**Uncharacterized protein (CRIP2), Cavia porcellus**

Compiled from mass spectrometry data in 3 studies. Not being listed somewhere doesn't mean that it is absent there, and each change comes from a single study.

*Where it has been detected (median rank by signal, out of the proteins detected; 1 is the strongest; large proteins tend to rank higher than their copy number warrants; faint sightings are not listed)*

- cochlea [#450 of 1300 (1 study)]
- choroid [#1400 of 6700 (1 study)]
- sclera [#1800 of 6100 (1 study)]
- retina [#3400 of 6600 (1 study)]

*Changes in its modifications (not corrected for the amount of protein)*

- S104 phosphorylation (XP_003463166.1): left ventricle free wall of guinea pig hearts; aortic constriction plus isoproterenol heart failure vs sham control: 2.5-fold higher (n=4)
- S104 phosphorylation (XP_003463166.1): left ventricle free wall of guinea pig hearts; SB p38 inhibitor treatment vs no inhibitor, both in aortic constriction plus isoproterenol heart failure: 2.6-fold lower (n=4)